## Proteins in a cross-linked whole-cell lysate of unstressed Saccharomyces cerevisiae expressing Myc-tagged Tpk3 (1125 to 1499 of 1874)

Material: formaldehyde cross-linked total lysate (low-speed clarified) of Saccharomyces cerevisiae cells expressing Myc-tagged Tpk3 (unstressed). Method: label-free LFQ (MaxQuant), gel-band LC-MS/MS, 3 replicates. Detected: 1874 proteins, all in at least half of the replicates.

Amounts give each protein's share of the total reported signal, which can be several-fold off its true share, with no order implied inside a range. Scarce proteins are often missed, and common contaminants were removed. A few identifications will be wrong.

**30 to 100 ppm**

| Gene | Accession | Description |
| --- | --- | --- |
| ABF1 | P14164 | ARS-binding factor 1 |
| ABF2 | Q02486 | ARS-binding factor 2, mitochondrial |
| ABZ1 | P37254 | Aminodeoxychorismate synthase |
| ACH1 | P32316 | Acetyl-CoA hydrolase |
| ADE1 | P27616 | Phosphoribosylaminoimidazole-succinocarboxamide synthase |
| ADE8 | P04161 | Phosphoribosylglycinamide formyltransferase |
| ADH5 | P38113 | Alcohol dehydrogenase 5 |
| ADP1 | P25371 | Probable ATP-dependent permease |
| AGP1 | P25376 | General amino acid permease AGP1 |
| AIM17 | P23180 | Probable oxidoreductase AIM17 |
| AIM18 | P38884 | Altered inheritance of mitochondria protein 18, mitochondrial |
| AIM24 | P47127 | Altered inheritance of mitochondria protein 24, mitochondrial |
| AKR1 | P39010 | Palmitoyltransferase AKR1 |
| ALE1 | Q08548 | Lysophospholipid acyltransferase |
| ALG12 | P53730 | Dol-P-Man:Man(7)GlcNAc(2)-PP-Dol alpha-1,6-mannosyltransferase |
| ALG2 | P43636 | Alpha-1,3/1,6-mannosyltransferase ALG2 |
| ALT2 | P52892 | Inactive alanine aminotransferase |
| ANP1 | P32629 | Mannan polymerase II complex ANP1 subunit |
| APE4 | P38821 | Aspartyl aminopeptidase 4 |
| APL2 | P36000 | AP-1 complex subunit beta-1 |
| APL4 | Q12028 | AP-1 complex subunit gamma-1 |
| APM3 | P38153 | AP-3 complex subunit mu |
| ARC18 | Q05933 | Actin-related protein 2/3 complex subunit 3 |
| ARG7 | Q04728 | Arginine biosynthesis bifunctional protein ArgJ, mitochondrial |
| ARP4 | P80428 | Actin-related protein 4 |
| ARP5 | P53946 | Actin-related protein 5 |
| ARP7 | Q12406 | Actin-related protein 7 |
| ASF1 | P32447 | Histone chaperone ASF1 |
| BAP2 | P38084 | Leu/Val/Ile amino-acid permease |
| BAT2 | P47176 | Branched-chain-amino-acid aminotransferase, cytosolic |
| BDF1 | P35817 | Bromodomain-containing factor 1 |
| BLM10 | P43583 | Proteasome activator BLM10 |
| BNA3 | P47039 | Probable kynurenine--oxoglutarate transaminase BNA3 |
| BNA5 | Q05979 | Kynureninase |
| BOI2 | P39969 | BEM1-interacting protein 2 |
| BPL1 | P48445 | Biotin--protein ligase |
| BRE5 | P53741 | UBP3-associated protein BRE5 |
| CAB1 | Q04430 | Pantothenate kinase CAB1 |
| CAB2 | P40506 | Phosphopantothenate--cysteine ligase CAB2 |
| CAF16 | P43569 | CCR4-associated factor 16 |
| CAJ1 | P39101 | Protein CAJ1 |
| CAP1 | P28495 | F-actin-capping protein subunit alpha |
| CBC2 | Q08920 | Nuclear cap-binding protein subunit 2 |
| CBK1 | P53894 | Serine/threonine-protein kinase CBK1 |
| CBP3 | P21560 | Protein CBP3, mitochondrial |
| CCP1 | P00431 | Cytochrome c peroxidase, mitochondrial |
| CCS1 | P40202 | Superoxide dismutase 1 copper chaperone |
| CDC1 | P40986 | Cell division control protein 1 |
| CDC21 | P06785 | Thymidylate synthase |
| CDC24 | P11433 | Cell division control protein 24 |
| CDC53 | Q12018 | Cell division control protein 53 |
| CDC55 | Q00362 | Protein phosphatase PP2A regulatory subunit B |
| CDC9 | P04819 | DNA ligase 1 |
| CHD1 | P32657 | Chromo domain-containing protein 1 |
| CIT2 | P08679 | Citrate synthase, peroxisomal |
| CKA1 | P15790 | Casein kinase II subunit alpha |
| CKI1 | P20485 | Choline kinase |
| CLC1 | P17891 | Clathrin light chain |
| CMP2 | P14747 | Serine/threonine-protein phosphatase 2B catalytic subunit A2 |
| COQ1 | P18900 | Hexaprenyl pyrophosphate synthase, mitochondrial |
| COT1 | P32798 | Vacuolar zinc transporter COT1 |
| COX15 | P40086 | Heme A synthase COX15 |
| COY1 | P34237 | Protein CASP |
| CPR5 | P35176 | Peptidyl-prolyl cis-trans isomerase D |
| CPR7 | P47103 | Peptidyl-prolyl cis-trans isomerase CYP7 |
| CTF4 | Q01454 | DNA polymerase alpha-binding protein |
| CTR1 | P49573 | Copper transport protein CTR1 |
| CUB1 | Q08977 | Cu(2+) suppressing and bleomycin sensitive protein 1 |
| CWP1 | P28319 | Cell wall protein CWP1 |
| CYB2 | P00175 | L-lactate dehydrogenase (cytochrome) |
| DCS2 | Q12123 | Inactive diphosphatase DCS2 |
| DFM1 | Q12743 | DER1-like family member protein 1 |
| DOG2/DOG1 | P38773 | 2-deoxyglucose-6-phosphate phosphatase 2 |
| DOM34 | P33309 | Protein DOM34 |
| DOP1 | Q03921 | Protein DOP1 |
| DPH2 | P32461 | 2-(3-amino-3-carboxypropyl)histidine synthase subunit 2 |
| DPL1 | Q05567 | Sphingosine-1-phosphate lyase |
| DST1 | P07273 | Transcription elongation factor S-II |
| DTD1 | Q07648 | D-aminoacyl-tRNA deacylase |
| DUG2 | P38149 | Probable di- and tripeptidase DUG2 |
| DUR1,2 | P32528 | Urea amidolyase |
| DUS3 | Q06053 | tRNA-dihydrouridine(47) synthase [NAD(P)(+)] |
| EAP1 | P36041 | Protein EAP1 |
| EFM5 | P53200 | Protein-lysine N-methyltransferase EFM5 |
| EHD3 | P28817 | Small ribosomal subunit protein mS47 |
| EMC2 | P47133 | ER membrane protein complex subunit 2 |
| EMG1 | Q06287 | Ribosomal RNA small subunit methyltransferase NEP1 |
| ENT5 | Q03769 | Epsin-5 |
| ERG24 | P32462 | Delta(14)-sterol reductase ERG24 |
| ERG7 | P38604 | Lanosterol synthase ERG7 |
| ERO1 | Q03103 | Endoplasmic oxidoreductin-1 |
| ERP2 | P39704 | Protein ERP2 |
| ERV46 | P39727 | ER-derived vesicles protein ERV46 |
| FAA3 | P39002 | Long-chain-fatty-acid--CoA ligase 3 |
| FOL1 | P53848 | Folic acid synthesis protein FOL1 |
| FPR2 | P32472 | Peptidyl-prolyl cis-trans isomerase FPR2 |
| FSF1 | Q12029 | Sideroflexin FSF1 |
| GAL83 | Q04739 | SNF1 protein kinase subunit beta-3 |
| GAS3 | Q03655 | Probable 1,3-beta-glucanosyltransferase GAS3 |
| GBP2 | P25555 | Serine/arginine (SR)-type shuttling mRNA binding protein GBP2 |
| GCD1 | P09032 | Translation initiation factor eIF2B subunit gamma |
| GCS1 | P35197 | ADP-ribosylation factor GTPase-activating protein GCS1 |
| GCV3 | P39726 | Glycine cleavage system H protein, mitochondrial |
| GEA2 | P39993 | ARF guanine-nucleotide exchange factor 2 |
| GET2 | P40056 | Golgi to ER traffic protein 2 |
| GET4 | Q12125 | Golgi to ER traffic protein 4 |
| GIN4 | Q12263 | Serine/threonine-protein kinase GIN4 |
| GOR1 | P53839 | Glyoxylate reductase 1 |
| GPI16 | P38875 | GPI transamidase component GPI16 |
| GRH1 | Q04410 | GRASP65 homolog protein 1 |
| GUP1 | P53154 | Membrane-bound O-acyltransferase GUP1 |
| HBS1 | P32769 | Elongation factor 1 alpha-like protein |
| HCA4 | P20448 | ATP-dependent RNA helicase HCA4 |
| HCH1 | P53834 | Hsp90 co-chaperone HCH1 |
| HCR1 | Q05775 | Eukaryotic translation initiation factor 3 subunit J |
| HEL2 | Q05580 | E3 ubiquitin-protein ligase HEL2 |
| HEM13 | P11353 | Oxygen-dependent coproporphyrinogen-III oxidase |
| HEM3 | P28789 | Porphobilinogen deaminase |
| HFD1 | Q04458 | Fatty aldehyde dehydrogenase HFD1 |
| HHO1 | P53551 | Histone H1 |
| HMF1 | P40037 | Protein HMF1 |
| HRK1 | Q08732 | Serine/threonine-protein kinase HRK1 |
| HTZ1 | Q12692 | Histone H2A.Z |
| IMG1 | P25626 | Large ribosomal subunit protein bL19m |
| IML2 | P47031 | Inclusion body clearance protein IML2 |
| IMP4 | P53941 | U3 small nucleolar ribonucleoprotein protein IMP4 |
| IOC2 | Q12072 | ISWI one complex protein 2 |
| IPI3 | P53877 | Pre-rRNA-processing protein IPI3 |
| ISN1 | Q99312 | IMP-specific 5'-nucleotidase 1 |
| ITR1 | P30605 | Myo-inositol transporter 1 |
| KRR1 | P25586 | KRR1 small subunit processome component |
| KTR3 | P38130 | Probable mannosyltransferase KTR3 |
| KTR4 | P38131 | Probable mannosyltransferase KTR4 |
| LAC1 | P28496 | Ceramide synthase LAC1 |
| LCB4 | Q12246 | Sphingoid long chain base kinase 4 |
| LIP1 | Q03579 | Ceramide synthase subunit LIP1 |
| LOS1 | P33418 | Exportin-T |
| LSM1 | P47017 | LSM1-LSM7 complex subunit LSM1 |
| LSM4 | P40070 | LSM complex subunit LSM4 |
| LSM7 | P53905 | LSM complex subunit LSM7 |
| LTP1 | P40347 | Low molecular weight phosphotyrosine protein phosphatase |
| MAS1 | P10507 | Mitochondrial-processing peptidase subunit beta |
| MAS2 | P11914 | Mitochondrial-processing peptidase subunit alpha |
| MCM2 | P29469 | DNA replication licensing factor MCM2 |
| MCM5 | P29496 | Minichromosome maintenance protein 5 |
| MDM20 | Q12387 | N-terminal acetyltransferase B complex subunit MDM20 |
| MET12 | P46151 | Methylenetetrahydrofolate reductase 1 |
| MET18 | P40469 | DNA repair/transcription protein MET18/MMS19 |
| MET22 | P32179 | 3'(2'),5'-bisphosphate nucleotidase |
| MHR1 | Q06630 | Large ribosomal subunit protein mL67 |
| MLP1 | Q02455 | Protein MLP1 |
| MNN10 | P50108 | Probable alpha-1,6-mannosyltransferase MNN10 |
| MRP20 | P32387 | Large ribosomal subunit protein uL23m |
| MRP4 | P32902 | Small ribosomal subunit protein uS2m |
| MRPL17 | P36528 | Large ribosomal subunit protein mL46 |
| MRPL22 | P53881 | Large ribosomal subunit protein uL22m |
| MRPL35 | Q06678 | Large ribosomal subunit protein mL38 |
| MRPS35 | P53292 | Small ribosomal subunit protein mS45 |
| MRPS9 | P38120 | Small ribosomal subunit protein uS9m |
| MRS6 | P32864 | Rab proteins geranylgeranyltransferase component A |
| MSN5 | P52918 | Protein MSN5 |
| MTC1 | P47018 | Maintenance of telomere capping protein 1 |
| MUP1 | P50276 | High-affinity methionine permease |
| MYO3 | P36006 | Myosin-3 |
| NAB6 | Q03735 | RNA-binding protein NAB6 |
| NAN1 | Q02931 | NET1-associated nuclear protein 1 |
| NAR1 | P23503 | Cytosolic Fe-S cluster assembly factor NAR1 |
| NDC1 | P32500 | Nucleoporin NDC1 |
| NEO1 | P40527 | Phospholipid-transporting ATPase NEO1 |
| NGR1 | P32831 | Negative growth regulatory protein NGR1 |
| NIT3 | P49954 | Omega-amidase NIT3 |
| NMD5 | P46970 | Nonsense-mediated mRNA decay protein 5 |
| NMT1 | P14743 | Glycylpeptide N-tetradecanoyltransferase |
| NOC3 | Q07896 | Nucleolar complex-associated protein 3 |
| NOP10 | Q6Q547 | H/ACA ribonucleoprotein complex subunit NOP10 |
| NOP12 | Q08208 | Nucleolar protein 12 |
| NOP4 | P37838 | Nucleolar protein 4 |
| NOT3 | P06102 | General negative regulator of transcription subunit 3 |
| NPA3 | P47122 | GPN-loop GTPase 1 |
| NPL4 | P33755 | Nuclear protein localization protein 4 |
| NPL6 | P32832 | Chromatin structure-remodeling complex subunit RSC7 |
| NSP1 | P14907 | Nucleoporin NSP1 |
| NUC1 | P08466 | Mitochondrial nuclease |
| NUP100 | Q02629 | Nucleoporin NUP100/NSP100 |
| NUP120 | P35729 | Nucleoporin NUP120 |
| NUP157 | P40064 | Nucleoporin NUP157 |
| NUP188 | P52593 | Nucleoporin NUP188 |
| NUP2 | P32499 | Nucleoporin NUP2 |
| NUP57 | P48837 | Nucleoporin NUP57 |
| NUP84 | P52891 | Nucleoporin NUP84 |
| NUS1 | Q12063 | Dehydrodolichyl diphosphate synthase complex subunit NUS1 |
| NVJ2 | Q06833 | Nucleus-vacuole junction protein 2 |
| OPI3 | P05375 | Phosphatidyl-N-methylethanolamine N-methyltransferase |
| OSH6 | Q02201 | Oxysterol-binding protein homolog 6 |
| OST3 | P48439 | Dolichyl-diphosphooligosaccharide--protein glycosyltransferase subunit 3 |
| OXP1 | P28273 | 5-oxoprolinase |
| PAF1 | P38351 | RNA polymerase II-associated protein 1 |
| PAM1 | P37304 | Protein PAM1 |
| PAN6 | P40459 | Pantoate--beta-alanine ligase |
| PAP1 | P29468 | Poly(A) polymerase |
| PCF11 | P39081 | Protein PCF11 |
| PCS60 | P38137 | Oxalate--CoA ligase |
| PDX1 | P16451 | Pyruvate dehydrogenase complex protein X component, mitochondrial |
| PEP1 | P32319 | Vacuolar protein sorting/targeting protein VPS10 |
| PET10 | P36139 | Protein PET10 |
| PEX11 | Q12462 | Peroxisomal membrane protein PMP27 |
| PEX25 | Q02969 | Peroxisomal membrane protein PEX25 |
| PFF1 | P38244 | Vacuolar membrane protease |
| PGA3 | Q12746 | Plasma membrane-associated coenzyme Q6 reductase PGA3 |
| PHB1 | P40961 | Prohibitin-1 |
| PHO8 | P11491 | Repressible alkaline phosphatase |
| PHO91 | P27514 | Low-affinity phosphate transporter PHO91 |
| PMU1 | P36069 | Probable phosphoglycerate mutase PMU1 |
| PNS1 | Q12412 | Protein PNS1 |
| POP2 | P39008 | Poly(A) ribonuclease POP2 |
| PPT1 | P53043 | Serine/threonine-protein phosphatase T |
| PPX1 | P38698 | Polyphosphatase |
| PRB1 | P09232 | Cerevisin |
| PRP19 | P32523 | Pre-mRNA-processing factor 19 |
| PRS2 | P38620 | Ribose-phosphate pyrophosphokinase 2 |
| PRX1 | P34227 | Peroxiredoxin PRX1, mitochondrial |
| PSD1 | P39006 | Phosphatidylserine decarboxylase proenzyme 1, mitochondrial |
| PSP2 | P50109 | Protein PSP2 |
| PTC5 | Q12511 | [Pyruvate dehydrogenase [acetyl-transferring]]-phosphatase 1, mitochondrial |
| PUF3 | Q07807 | mRNA-binding protein PUF3 |
| PUP1 | P25043 | Proteasome subunit beta type-2 |
| PYK2 | P52489 | Pyruvate kinase 2 |
| RAI1 | P53063 | Decapping nuclease RAI1 |
| RAS1 | P01119 | Ras-like protein 1 |
| RAT1 | Q02792 | 5'-3' exoribonuclease 2 |
| RCK2 | P38623 | Serine/threonine-protein kinase RCK2 |
| REB1 | P21538 | DNA-binding protein REB1 |
| REE1 | P40893 | Regulation of enolase protein 1 |
| REH1 | Q06709 | Cytoplasmic 60S subunit biogenesis factor REH1 |
| REP1 | P03871 | Partitioning protein REP1 |
| RER1 | P25560 | Protein RER1 |
| RFC1 | P38630 | Replication factor C subunit 1 |
| RFC2 | P40348 | Replication factor C subunit 2 |
| RFC3 | P38629 | Replication factor C subunit 3 |
| RFS1 | P38234 | Protein RFS1 |
| RHO3 | Q00245 | GTP-binding protein RHO3 |
| RHO5 | P53879 | GTP-binding protein RHO5 |
| RIA1 | P53893 | Ribosome assembly protein 1 |
| RIM2 | P38127 | Mitochondrial pyrimidine nucleotide transporter RIM2 |
| RMD9 | P53140 | RNA-binding protein RMD9, mitochondrial |
| RML2 | P32611 | Large ribosomal subunit protein uL2m |
| RNY1 | Q02933 | Ribonuclease T2-like |
| ROK1 | P45818 | ATP-dependent RNA helicase ROK1 |
| ROT2 | P38138 | Glucosidase 2 subunit alpha |
| RPC82 | P32349 | DNA-directed RNA polymerase III subunit RPC3 |
| RPD3 | P32561 | Histone deacetylase RPD3 |
| RPE1 | P46969 | Ribulose-phosphate 3-epimerase |
| RPF1 | P38805 | Ribosome production factor 1 |
| RPN12 | P32496 | 26S proteasome regulatory subunit RPN12 |
| RRP1 | P35178 | Ribosomal RNA-processing protein 1 |
| RRP3 | P38712 | ATP-dependent rRNA helicase RRP3 |
| RRP40 | Q08285 | Exosome complex component RRP40 |
| RRP43 | P25359 | Exosome complex component RRP43 |
| RSA4 | P25382 | Ribosome assembly protein 4 |
| RSC3 | Q06639 | Chromatin structure-remodeling complex protein RSC3 |
| RSC58 | Q07979 | Chromatin structure-remodeling complex protein RSC58 |
| RSC6 | P25632 | Chromatin structure-remodeling complex protein RSC6 |
| RSC9 | Q03124 | Chromatin structure-remodeling complex subunit RSC9 |
| RSM23 | Q01163 | Small ribosomal subunit protein mS29 |
| RSM24 | Q03976 | Small ribosomal subunit protein mS35 |
| RSM28 | Q03430 | Small ribosomal subunit protein mS46 |
| RTC5 | Q12108 | Restriction of telomere capping protein 5 |
| RTF1 | P53064 | RNA polymerase-associated protein RTF1 |
| RTT10 | Q08924 | tRNA (34-2'-O)-methyltransferase regulator RTT10 |
| RVS161 | P25343 | Reduced viability upon starvation protein 161 |
| SAP190 | P36123 | SIT4-associating protein SAP190 |
| SCT1 | P32784 | Glycerol-3-phosphate O-acyltransferase 1 |
| SCW4 | P53334 | Probable family 17 glucosidase SCW4 |
| SDO1 | Q07953 | Ribosome maturation protein SDO1 |
| SDS22 | P36047 | Protein phosphatase 1 regulatory subunit SDS22 |
| SEC62 | P21825 | Translocation protein SEC62 |
| SFB2 | P53953 | SED5-binding protein 2 |
| SFH5 | P47008 | Phosphatidylinositol transfer protein SFH5 |
| SGV1 | P23293 | Serine/threonine-protein kinase BUR1 |
| SHP1 | P34223 | UBX domain-containing protein 1 |
| SHS1 | Q07657 | Seventh homolog of septin 1 |
| SIM1 | P40472 | Probable secreted beta-glucosidase SIM1 |
| SKI3 | P17883 | Superkiller protein 3 |
| SKI8 | Q02793 | Antiviral protein SKI8 |
| SLM1 | P40485 | Phosphatidylinositol 4,5-bisphosphate-binding protein SLM1 |
| SLT2 | Q00772 | Mitogen-activated protein kinase SLT2/MPK1 |
| SLY1 | P22213 | Protein SLY1 |
| SMC1 | P32908 | Structural maintenance of chromosomes protein 1 |
| SMC3 | P47037 | Structural maintenance of chromosomes protein 3 |
| SMI1 | P32566 | Cell wall assembly regulator SMI1 |
| SNF2 | P22082 | Transcription regulatory protein SNF2 |
| SNQ2 | P32568 | Protein SNQ2 |
| SOF1 | P33750 | Protein SOF1 |
| SPB4 | P25808 | ATP-dependent rRNA helicase SPB4 |
| SPE2 | P21182 | S-adenosylmethionine decarboxylase proenzyme |
| SPN1 | Q06505 | Transcription factor SPN1 |
| SPT15 | P13393 | TATA-box-binding protein |
| SQT1 | P35184 | Ribosome assembly protein SQT1 |
| SRP101 | P32916 | Signal recognition particle receptor subunit alpha homolog |
| SSM4 | P40318 | ERAD-associated E3 ubiquitin-protein ligase DOA10 |
| SST2 | P11972 | Protein SST2 |
| STE20 | Q03497 | Serine/threonine-protein kinase STE20 |
| STE4 | P18851 | Guanine nucleotide-binding protein subunit beta |
| STV1 | P37296 | V-type proton ATPase subunit a, Golgi isoform |
| SWI3 | P32591 | SWI/SNF complex subunit SWI3 |
| SWP82 | P43554 | SWI/SNF global transcription activator complex subunit SWP82 |
| TAD3 | Q9URQ3 | tRNA-specific adenosine deaminase subunit TAD3 |
| TCD2 | P36101 | tRNA threonylcarbamoyladenosine dehydratase 2 |
| TDA3 | P38758 | Putative oxidoreductase TDA3 |
| TFG1 | P41895 | Transcription initiation factor IIF subunit alpha |
| TGL1 | P34163 | Sterol esterase TGL1 |
| THI22 | Q06490 | Thiamine biosynthesis protein THI22 |
| TMA20 | P89886 | Translation machinery-associated protein 20 |
| TMA64 | Q04600 | Translation machinery-associated protein 64 |
| TOM1 | Q03280 | E3 ubiquitin-protein ligase TOM1 |
| TOM22 | P49334 | Mitochondrial import receptor subunit TOM22 |
| TOM71 | P38825 | Protein TOM71 |
| TOP1 | P04786 | DNA topoisomerase 1 |
| TOP2 | P06786 | DNA topoisomerase 2 |
| TRA1 | P38811 | SAGA complex/NuA4 acetyltransferase complex subunit TRA1 |
| TRM11 | Q12463 | tRNA (guanine(10)-N(2))-methyltransferase |
| TRM2 | P33753 | tRNA (uracil(54)-C(5))-methyltransferase |
| TRM5 | P38793 | tRNA (guanine(37)-N(1))-methyltransferase |
| TRS120 | Q04183 | Trafficking protein particle complex II-specific subunit 120 |
| TSC13 | Q99190 | Very-long-chain enoyl-CoA reductase |
| TUM1 | Q08686 | Thiosulfate sulfurtransferase TUM1 |
| TWF1 | P53250 | Twinfilin-1 |
| TY1B-ER1 | Q03612 | Transposon Ty1-ER1 Gag-Pol polyprotein |
| TYR1 | P20049 | Prephenate dehydrogenase [NADP(+)] |
| UBA2 | P52488 | Ubiquitin-activating enzyme E1-like |
| UBC1 | P21734 | Ubiquitin-conjugating enzyme E2 1 |
| UBP14 | P38237 | Ubiquitin carboxyl-terminal hydrolase 14 |
| UBP2 | Q01476 | Ubiquitin carboxyl-terminal hydrolase 2 |
| UBR1 | P19812 | E3 ubiquitin-protein ligase UBR1 |
| UFD2 | P54860 | E4 ubiquitin-protein ligase UFD2 |
| ULS1 | Q08562 | ATP-dependent helicase ULS1 |
| URA6 | P15700 | Uridylate kinase |
| URA8 | P38627 | CTP synthase 2 |
| USO1 | P25386 | Intracellular protein transport protein USO1 |
| UTH1 | P36135 | Probable secreted beta-glucosidase UTH1 |
| UTP10 | P42945 | U3 small nucleolar RNA-associated protein 10 |
| UTP20 | P35194 | U3 small nucleolar RNA-associated protein 20 |
| UTP21 | Q06078 | U3 small nucleolar RNA-associated protein 21 |
| UTP25 | P40498 | U3 small nucleolar RNA-associated protein 25 |
| UTP8 | P53276 | U3 small nucleolar RNA-associated protein 8 |
| UTR2 | P32623 | Congo red hypersensitive protein 2 |
| VAN1 | P23642 | Mannan polymerase I complex VAN1 subunit |
| VBA4 | Q04602 | Vacuolar basic amino acid transporter 4 |
| VID27 | P40157 | Vacuolar import and degradation protein 27 |
| VIP1 | Q06685 | Inositol hexakisphosphate and diphosphoinositol-pentakisphosphate kinase |
| VPS13 | Q07878 | Intermembrane lipid transfer protein VPS13 |
| VPS74 | Q06385 | Vacuolar protein sorting-associated protein 74 |
| WHI2 | P12611 | Growth regulation protein |
| WHI3 | P34761 | Protein WHI3 |
| YBL036C | P38197 | Pyridoxal phosphate homeostasis protein |
| YBL055C | P34220 | Deoxyribonuclease Tat-D |
| YCK1 | P23291 | Casein kinase I homolog 1 |
| YCK2 | P23292 | Casein kinase I homolog 2 |
| YCK3 | P39962 | Casein kinase I homolog 3 |
| YGR210C | P42942 | Uncharacterized GTP-binding protein YGR210C |
| YHI9 | P38765 | Uncharacterized isomerase YHI9 |
| YHR112C | P38716 | Uncharacterized trans-sulfuration enzyme YHR112C |
| YJL068C | P40363 | S-formylglutathione hydrolase |
| YKR070W | P36151 | Mitochondrial hydrolase YKR070W |
| YLR257W | Q06146 | Uncharacterized protein YLR257W |
| YME1 | P32795 | Mitochondrial inner membrane i-AAA protease supercomplex subunit YME1 |
| YML6 | P51998 | Large ribosomal subunit protein uL4m |
| YMR196W | Q04336 | Uncharacterized protein YMR196W |
| YOR131C | Q12486 | Uncharacterized hydrolase YOR131C |
| YOR283W | Q12040 | Broad-specificity phosphatase YOR283W |
| YPR114W | Q06107 | Uncharacterized TLC domain-containing protein YPR114W |
| YPR127W | Q06494 | Putative pyridoxal reductase |
| YPT52 | P36018 | GTP-binding protein YPT52 |
| YRB2 | P40517 | Ran-specific GTPase-activating protein 2 |
| YTA12 | P40341 | Mitochondrial inner membrane m-AAA protease component YTA12 |